Library-matched metabolites in ground bison (Bison bison) meat

Ground bison meat was extracted and analysed by liquid chromatography with tandem mass spectrometry, and compounds were named by matching fragment spectra to public libraries. Ground meat is mostly skeletal muscle with some fat and connective tissue.

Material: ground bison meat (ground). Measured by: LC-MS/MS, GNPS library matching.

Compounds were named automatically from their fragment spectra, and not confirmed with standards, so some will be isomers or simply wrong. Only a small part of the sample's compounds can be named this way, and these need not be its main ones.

Anserine; Carnosine; Phenylalanine.

Carnosine and its methylated form anserine are histidine-containing dipeptides abundant in skeletal muscle, where they help buffer acid during contraction.